Paracoccidioides brasiliensis PADG_02446 (60S acidic ribosomal protein P2)

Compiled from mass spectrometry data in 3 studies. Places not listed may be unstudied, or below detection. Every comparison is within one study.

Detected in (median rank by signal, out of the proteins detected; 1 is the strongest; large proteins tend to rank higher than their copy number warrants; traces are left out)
cultured cells; #70 of 1000 (2 studies, 53 to 88)
yeast cells; #120 of 1200 (1 study)

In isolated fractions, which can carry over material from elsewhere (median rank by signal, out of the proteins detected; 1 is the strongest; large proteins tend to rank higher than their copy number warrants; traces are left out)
cultured cells, extracellular vesicles; #43 of 660 (1 study)